**Growth arrest-specific protein 7 (Gas7) in Rattus norvegicus**

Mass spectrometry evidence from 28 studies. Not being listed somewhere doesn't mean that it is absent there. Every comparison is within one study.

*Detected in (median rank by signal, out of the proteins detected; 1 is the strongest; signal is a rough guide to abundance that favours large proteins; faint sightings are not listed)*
visual cortex — #350 of 1900 (1 study)
cerebellum molecular layer — #810 of 5100 (1 study)
medial amygdala — #970 of 4500 (1 study)
medial prefrontal cortex — #1000 of 4500 (1 study)
lateral septum — #1100 of 3800 (1 study)
cerebellar white matter — #1400 of 4900 (1 study)
cortical neurons — #1200 of 3300 (2 studies, 1200 to 1300)
hippocampus — #1600 of 4800 (7 studies, 1200 to 2100)
neocortex — #1400 of 3300 (1 study)
frontal cortex — #2000 of 5800 (2 studies, 810 to 3200)
nucleus accumbens — #2200 of 5900 (2 studies, 1500 to 2900)
brain — #1800 of 3100 (6 studies, 1000 to 2100)
testis — #1900 of 2900 (2 studies, 1900 to 2000)
spinal cord — #3300 of 6000 (2 studies, 2300 to 4200)
neurointermediate lobe of pituitary — #3800 of 7800 (1 study)
spermatocytes — #2900 of 4300 (1 study)
heart — #4500 of 6700 (1 study)

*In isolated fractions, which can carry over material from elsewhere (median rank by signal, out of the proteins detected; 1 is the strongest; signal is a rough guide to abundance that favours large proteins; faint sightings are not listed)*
cultured neurons, membranes — #570 of 2300 (1 study)

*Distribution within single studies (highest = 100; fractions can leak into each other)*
brain 100, testis 24, spleen 17, lung 16

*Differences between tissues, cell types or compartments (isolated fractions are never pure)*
Rattus norvegicus; liver vs brain: quantified only in brain (n=8, technical repeats)